== fba (Fructose-1,6-bisphosphate aldolase), Clostridioides difficile ==

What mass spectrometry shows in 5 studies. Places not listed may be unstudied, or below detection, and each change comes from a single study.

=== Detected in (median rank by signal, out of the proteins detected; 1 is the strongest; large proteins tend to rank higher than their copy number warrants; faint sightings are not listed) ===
cultured cells — rank 68 of 1600 (3 studies, 31 to 100)
cultured cells (Clostridioides difficile with Agathobacter rectalis) — rank 94 of 1700 (1 study)
spores — rank 180 of 1100 (1 study)

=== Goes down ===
spores vs vegetative cells [spores of Clostridioides difficile 630 vs vegetative cells of Clostridioides difficile 630 grown in culture]: 3.3× (n=3)